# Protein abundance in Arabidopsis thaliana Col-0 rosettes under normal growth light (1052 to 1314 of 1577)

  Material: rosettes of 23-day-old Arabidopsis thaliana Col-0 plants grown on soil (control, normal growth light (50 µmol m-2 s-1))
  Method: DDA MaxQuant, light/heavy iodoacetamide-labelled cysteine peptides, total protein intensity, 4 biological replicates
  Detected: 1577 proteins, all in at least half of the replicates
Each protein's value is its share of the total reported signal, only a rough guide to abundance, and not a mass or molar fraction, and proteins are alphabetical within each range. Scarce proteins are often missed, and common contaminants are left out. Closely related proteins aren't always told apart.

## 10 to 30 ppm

| Symbol | Protein name |
| --- | --- |
| AAE15 | Long-chain-fatty-acid--[acyl-carrier-protein] ligase AEE15, chloroplastic |
| ABCB28 | ABC transporter B family member 28 |
| ABCC14 | ABC transporter C family member 14 |
| ABCI7 | Protein ABCI7, chloroplastic |
| ACC1 | Acetyl-CoA carboxylase 1 |
| ACR12 | ACT domain-containing protein ACR12 |
| ACS | Acetyl-coenzyme A synthetase, chloroplastic/glyoxysomal |
| AGAL3 | Alpha-galactosidase 3 |
| AHA3 | ATPase 3, plasma membrane-type |
| AHASS2 | Acetolactate synthase small subunit 2, chloroplastic |
| AIP1-2 | Actin-interacting protein 1-2 |
| AK1 | Aspartokinase 1, chloroplastic |
| AK2 | Aspartokinase 2, chloroplastic |
| ALDH2C4 | Aldehyde dehydrogenase family 2 member C4 |
| ALDH6B2 | Methylmalonate-semialdehyde dehydrogenase [acylating], mitochondrial |
| AMC4 | Metacaspase-4 |
| AP2M | AP-2 complex subunit mu |
| APS2 | ATP sulfurylase 2 |
| ASD1 | Alpha-L-arabinofuranosidase 1 |
| At1g13930 | Nodulin-related protein 2 |
| At1g21440 | At1g21440 |
| At1g22280 | Probable protein phosphatase 2C 9 |
| At1g22430 | Alcohol dehydrogenase-like 1 |
| At1g29470 | Probable methyltransferase PMT24 |
| At1g32160 | At1g32160/F3C3_6 |
| At1g33680 | KH domain-containing protein |
| At1g36730 | Probable eukaryotic translation initiation factor 5-1 |
| At1g47710 | Serpin-ZX |
| At1g52510 | Alpha/beta-Hydrolases superfamily protein |
| At1g53240 | Malate dehydrogenase 1, mitochondrial |
| At1g62780 | Dimethylallyl, adenosine tRNA methylthiotransferase |
| At1g65010 | Putative WEB family protein At1g65010, chloroplastic |
| At1g66130 | NAD(P)-binding Rossmann-fold superfamily protein |
| At1g71480 | At1g71480 |
| At2g20280 | Zinc finger CCCH domain-containing protein 21 |
| At2g21530 | At2g21530 |
| At2g32450 | Uncharacterized TPR repeat-containing protein At2g32450 |
| At2g33210 | Chaperonin CPN60-like 1, mitochondrial |
| At2g35440 | Catalytic/ hydrolase |
| At2g40660 | Nucleic acid-binding, OB-fold-like protein |
| At2g43945 | Cysteine sulfinate desulfinase/cysteine desulfurase and related enzymes |
| At3g02880 | Probable inactive receptor kinase At3g02880 |
| At3g07300 | Translation initiation factor eIF2B subunit beta |
| At3g12800 | Peroxisomal 2,4-dienoyl-CoA reductase [(3E)-enoyl-CoA-producing] |
| At3g13860 | Chaperonin CPN60-like 2, mitochondrial |
| At3g15680 | At3g15680 |
| At3g20790 | NAD(P)-binding Rossmann-fold superfamily protein |
| At3g22850 | Aluminum induced protein with YGL and LRDR motifs |
| At3g24170 | Glutathione reductase, cytosolic |
| At3g28300/At3g28290 | UPF0496 protein At3g28300 |
| At3g59020 | Importin beta-like SAD2 homolog |
| At4g01037 | Protein WHAT'S THIS FACTOR 1 homolog, chloroplastic |
| At4g10060 | Non-lysosomal glucosylceramidase |
| At4g18030 | Probable methyltransferase PMT14 |
| At4g18810 | NAD(P)-binding Rossmann-fold superfamily protein |
| At4g30310 | FGGY carbohydrate kinase domain-containing protein |
| At4g33500 | Probable protein phosphatase 2C 62 |
| At4g39150 | AT4g39150/T22F8_50 |
| At5g06290 | 2-Cys peroxiredoxin BAS1-like, chloroplastic |
| At5g10920 | Argininosuccinate lyase, chloroplastic |
| At5g18400 | Anamorsin homolog |
| At5g20060 | Alpha/beta-Hydrolases superfamily protein |
| At5g25754 | Eukaryotic translation initiation factor 3 subunit L |
| At5g35170 | Adenylate kinase 5, chloroplastic |
| At5g53140 | Probable protein phosphatase 2C 76 |
| At5g58090 | Glucan endo-1,3-beta-glucosidase 6 |
| At5g61510 | Probable quinone oxidoreductase |
| At5g66090 | Cell wall integrity/stress response component |
| ATHX | Thioredoxin X, chloroplastic |
| ATO | Splicing factor SF3a60 homolog |
| ATR1 | NADPH--cytochrome P450 reductase 1 |
| ATTIM21L-2 | At3g56430 |
| BGLC1 | Glycosyl hydrolase family protein |
| BLP1 | Is a member of the PF|00364 Biotin-requiring enzymes family |
| CAND1 | Cullin-associated NEDD8-dissociated protein 1 |
| CBR2 | NADH-cytochrome b5 reductase-like protein |
| CCT6A | T-complex protein 1 subunit zeta 1 |
| CESA3 | Cellulose synthase A catalytic subunit 3 [UDP-forming] |
| CGS1 | Cystathionine gamma-synthase 1, chloroplastic |
| CHC2 | Clathrin heavy chain 2 |
| CHL | Chloroplastic lipocalin |
| CHLG | Chlorophyll synthase, chloroplastic |
| CIPK26 | CBL-interacting serine/threonine-protein kinase 26 |
| CKA4 | Casein kinase II subunit alpha-4, chloroplastic |
| COG0212 | 5-formyltetrahydrofolate cyclo-ligase-like protein COG0212 |
| CP29B | RNA-binding protein CP29B, chloroplastic |
| CP33 | RNA-binding protein CP33, chloroplastic |
| CPK11/CPK4 | Calcium-dependent protein kinase 11 |
| CSN1 | COP9 signalosome complex subunit 1 |
| CSN3 | COP9 signalosome complex subunit 3 |
| CUL1 | Cullin-1 |
| CURT1A | Protein CURVATURE THYLAKOID 1A, chloroplastic |
| CYP79F1 | Dihomomethionine N-hydroxylase |
| CYS1 | Cysteine proteinase inhibitor 1 |
| DCR | BAHD acyltransferase DCR |
| DEGP1 | Protease Do-like 1, chloroplastic |
| DJ1D | Protein DJ-1 homolog D |
| DJA6 | Chaperone protein dnaJ A6, chloroplastic |
| DRG3 | Developmentally-regulated G-protein 3 |
| DRP1A | Phragmoplastin DRP1A |
| ECT2 | YTH domain-containing protein ECT2 |
| EIF4G | Eukaryotic translation initiation factor 4G |
| EIF5B1 | Eukaryotic translation initiation factor 5B |
| ELP | At1g12090/T28K15.14 |
| EMB2247 | Valine--tRNA ligase, chloroplastic/mitochondrial 2 |
| F11C1_110 | Anthranilate N-hydroxycinnamoyl/benzoyltransferase-like protein |
| F17A17.6 | thiohydroximate-O-sulfate sulfate/sulfur-lyase (nitrile-forming) |
| F18E5.200 | AT4g21580/F18E5_200 |
| FKFBP | 6-phosphofructo-2-kinase/fructose-2,6-bisphosphatase |
| GAPA2 | Glyceraldehyde-3-phosphate dehydrogenase GAPA2, chloroplastic |
| GATA | Glutamyl-tRNA(Gln) amidotransferase subunit A, chloroplastic/mitochondrial |
| GEBPL | GLABROUS1 enhancer-binding protein-like |
| GGCT2;3 | Gamma-glutamylcyclotransferase 2-3 |
| GNAT7 | GCN5-related N-acetyltransferase 7, chloroplastic |
| GPAT8 | Probable glycerol-3-phosphate acyltransferase 8 |
| GSDA | Guanosine deaminase |
| GSTL3 | Glutathione S-transferase L3 |
| GSTU5 | Glutathione S-transferase U5 |
| HCF173 | Protein HIGH CHLOROPHYLL FLUORESCENCE PHENOTYPE 173, chloroplastic |
| HEME2 | Uroporphyrinogen decarboxylase 2, chloroplastic |
| HISN4 | Imidazole glycerol phosphate synthase hisHF, chloroplastic |
| HPR2 | Glyoxylate/hydroxypyruvate reductase A HPR2 |
| HSP70-17 | Heat shock 70 kDa protein 17 |
| HSP90-6 | Heat shock protein 90-6, mitochondrial |
| IAR4 | Pyruvate dehydrogenase E1 component subunit alpha-2, mitochondrial |
| ILA | Protein ILITYHIA |
| IPP1 | Isopentenyl-diphosphate Delta-isomerase I, chloroplastic |
| ISPD | 2-C-methyl-D-erythritol 4-phosphate cytidylyltransferase, chloroplastic |
| LACS1 | Long chain acyl-CoA synthetase 1 |
| LPD2 | Dihydrolipoyl dehydrogenase 2, chloroplastic |
| MAP1D | Methionine aminopeptidase 1D, chloroplastic/mitochondrial |
| MDAR2 | Monodehydroascorbate reductase 2 |
| MFC16.13 | Small nuclear ribonucleoprotein-associated protein |
| MFL1 | Protein MITOFERRINLIKE 1, chloroplastic |
| MFP1 | MAR-binding filament-like protein 1 |
| MLP34 | MLP-like protein 34 |
| MLP423 | MLP-like protein 423 |
| MNB8.2 | At5g52960 |
| MOJ9.20 | Eukaryotic aspartyl protease family protein |
| MSJ1.22 | fructose-bisphosphatase |
| MUR1 | GDP-mannose 4,6 dehydratase 2 |
| MURE | UDP-N-acetylmuramoyl-L-alanyl-D-glutamate--2,6-diaminopimelate ligase MurE homolog, chloroplastic |
| NAA10 | N-terminal acetyltransferase A complex catalytic subunit NAA10 |
| NAD7 | NADH dehydrogenase [ubiquinone] iron-sulfur protein 2 |
| ndhM | NAD(P)H-quinone oxidoreductase subunit M, chloroplastic |
| ndhU | NAD(P)H-quinone oxidoreductase subunit U, chloroplastic |
| NIFU1 | NifU-like protein 1, chloroplastic |
| OEP64 | Outer envelope protein 64, chloroplastic |
| OST1B | Dolichyl-diphosphooligosaccharide--protein glycosyltransferase subunit 1B |
| OVA3 | Glutamate--tRNA ligase, chloroplastic/mitochondrial |
| OXP1 | 5-oxoprolinase 1 |
| PAC1 | Proteasome subunit alpha type-4-A |
| PAE2 | Proteasome subunit alpha type-5-B |
| PAI1/PAI2 | N-(5'-phosphoribosyl)anthranilate isomerase 1, chloroplastic |
| PAT | Bifunctional aspartate aminotransferase and glutamate/aspartate-prephenate aminotransferase |
| PCNA2 | Proliferating cell nuclear antigen 2 |
| PDX2 | Probable pyridoxal 5'-phosphate synthase subunit PDX2 |
| PEX11D | Peroxisomal membrane protein 11D |
| PFP-ALPHA2 | Pyrophosphate--fructose 6-phosphate 1-phosphotransferase subunit alpha 2 |
| PFP-BETA2 | Pyrophosphate--fructose 6-phosphate 1-phosphotransferase subunit beta 2 |
| PHOX3 | Protein PHOX3 |
| PMI2 | Mannose-6-phosphate isomerase 2 |
| PMM | Phosphomannomutase |
| PNSB3 | Photosynthetic NDH subunit of subcomplex B 3, chloroplastic |
| PP2AA3 | Serine/threonine-protein phosphatase 2A 65 kDa regulatory subunit A gamma isoform |
| PPI1 | Proton pump-interactor 1 |
| PRP19B | Pre-mRNA-processing factor 19 homolog 2 |
| PSRP2 | Small ribosomal subunit protein cS22 |
| PTP1 | Protein-tyrosine-phosphatase PTP1 |
| PXM16 | Insulin-degrading enzyme-like 1, peroxisomal |
| PYRB | Aspartate carbamoyltransferase, chloroplastic |
| QS | Quinolinate synthase, chloroplastic |
| RABH1B/RABH1E | Ras-related protein RABH1b |
| RANBP1C | Ran-binding protein 1 homolog c |
| RBG8 | Glycine-rich RNA-binding protein 8 |
| RBGD2 | Putative RNA-binding protein |
| RPL10C | Large ribosomal subunit protein uL16x |
| RPL13 | Large ribosomal subunit protein uL13c |
| RPL13AB | Large ribosomal subunit protein uL13y |
| RPL13AD | Large ribosomal subunit protein uL13w |
| RPL36C | Large ribosomal subunit protein eL36x |
| RPN12A | 26S proteasome non-ATPase regulatory subunit 8 homolog A |
| RPN7 | 26S proteasome non-ATPase regulatory subunit 6 homolog |
| RPN8A | 26S proteasome non-ATPase regulatory subunit 7 homolog A |
| RPN9A | 26S proteasome non-ATPase regulatory subunit 13 homolog A |
| rpoC1 | DNA-directed RNA polymerase subunit beta' |
| RPP2B | Large ribosomal subunit protein P2y |
| RPS14B | Small ribosomal subunit protein uS11y |
| RPS24B | Small ribosomal subunit protein eS24y |
| RPS25B | Small ribosomal subunit protein eS25y |
| RPT6A/RPT6B | 26S proteasome regulatory subunit 8 homolog A |
| RRA3 | Arabinosyltransferase RRA3 |
| RZ1C | Glycine-rich RNA-binding protein RZ1C |
| S-ACP-DES5 | Stearoyl-[acyl-carrier-protein] 9-desaturase 5, chloroplastic |
| SBT1.4 | Subtilisin-like protease SBT1.4 |
| SDH2-1 | Succinate dehydrogenase [ubiquinone] iron-sulfur subunit 1, mitochondrial |
| SEC10b/SEC10a | Exocyst complex component SEC10b |
| SEC13B | Protein transport protein SEC13 homolog B |
| SEC24A | Protein transport protein SEC24 A |
| SEC24C | Protein transport protein SEC24 C |
| SEC6 | Exocyst complex component SEC6 |
| SEH | soluble epoxide hydrolase |
| SGPP | Haloacid dehalogenase-like hydrolase domain-containing protein Sgpp |
| SGT1B | Protein SGT1 homolog B |
| SKP1B | SKP1-like protein 1B |
| SPP2 | Probable sucrose-phosphatase 2 |
| SPS1 | Sucrose-phosphate synthase 1 |
| T12C22.9 | Aminoacylase-1 |
| T12E18_90 | AT3g54400/T12E18_90 |
| THF1 | Protein THYLAKOID FORMATION 1, chloroplastic |
| TIC214 | Protein TIC 214 |
| TIF3D1 | Eukaryotic translation initiation factor 3 subunit D |
| TUBA6 | Tubulin alpha-6 chain |
| TWD40-1 | Transducin/WD40 repeat-like superfamily protein |
| UEV1C | Ubiquitin-conjugating enzyme E2 variant 1C |
| UGE1 | Bifunctional UDP-glucose 4-epimerase and UDP-xylose 4-epimerase 1 |
| UGT71C4 | Flavonol 3-O-glucosyltransferase UGT71C4 |
| UGT74C1 | UDP-glycosyltransferase 74C1 |
| VCS | Enhancer of mRNA-decapping protein 4 |
| VDE1 | Violaxanthin de-epoxidase, chloroplastic |
| VHA-D | V-type proton ATPase subunit D |
| VPS11 | Vacuolar protein-sorting-associated protein 11 homolog |
| VPS29 | Vacuolar protein sorting-associated protein 29 |
| VTI11 | Vesicle transport v-SNARE 11 |
| XK1 | D-ribulose kinase |
| ycf4 | Photosystem I assembly protein Ycf4 |
| ZHD1 | Zinc-finger homeodomain protein 1 |

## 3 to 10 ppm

| Gene name | Protein |
| --- | --- |
| ALDH3F1 | Aldehyde dehydrogenase family 3 member F1 |
| At1g14345 | NAD(P)-linked oxidoreductase superfamily protein |
| At1g30470 | SIT4 phosphatase-associated family protein |
| At1g48610 | Putative DNA-binding protein At1g48610 |
| At3g15360 | Thioredoxin M4, chloroplastic |
| At3g17940 | Aldose 1-epimerase |
| At3g28220 | AT3g28220/T19D11_3 |
| At4g28440 | Uncharacterized protein At4g28440 |
| At4g32930 | Uncharacterized protein |
| At5g12950 | Proline-tRNA ligase (DUF1680) |
| At5g27450 | Mevalonate kinase |
| At5g39410 | Probable mitochondrial saccharopine dehydrogenase-like oxidoreductase At5g39410 |
| B'DELTA | Serine/threonine protein phosphatase 2A 55 kDa regulatory subunit B' delta isoform |
| CLO | 110 kDa U5 small nuclear ribonucleoprotein component CLO |
| CP31A | 31 kDa ribonucleoprotein, chloroplastic |
| CRT3 | Calreticulin-3 |
| CYP84A1 | Cytochrome P450 84A1 |
| DCD | Bifunctional D-cysteine desulfhydrase/1-aminocyclopropane-1-carboxylate deaminase, mitochondrial |
| FTSH11 | ATP-dependent zinc metalloprotease FTSH 11, chloroplastic/mitochondrial |
| GAE1 | UDP-glucuronate 4-epimerase 1 |
| GBPL3 | Guanylate-binding family protein |
| IPS3 | Probable inositol 3-phosphate synthase isozyme 3 |
| LPAT2 | 1-acyl-sn-glycerol-3-phosphate acyltransferase 2 |
| MSRA3/MSRA1 | Peptide methionine sulfoxide reductase A3 |
| NAD9 | NADH dehydrogenase [ubiquinone] iron-sulfur protein 3 |
| PRIN2 | Protein PLASTID REDOX INSENSITIVE 2, chloroplastic |
| PVA12 | Vesicle-associated protein 1-2 |
| RH12 | DEAD-box ATP-dependent RNA helicase 12 |
| RPL4D | Large ribosomal subunit protein uL4y |
| RPN3A | 26S proteasome non-ATPase regulatory subunit 3 homolog A |
| RPP8 | Disease resistance protein RPP8 |
| SKP1A | SKP1-like protein 1A |
| SSU3 | 3-isopropylmalate dehydratase small subunit 3 |
| STIC2 | Nucleoid-associated protein At2g24020, chloroplastic |
| TMN12 | Transmembrane 9 superfamily member 12 |
| TOC34 | Translocase of chloroplast 34, chloroplastic |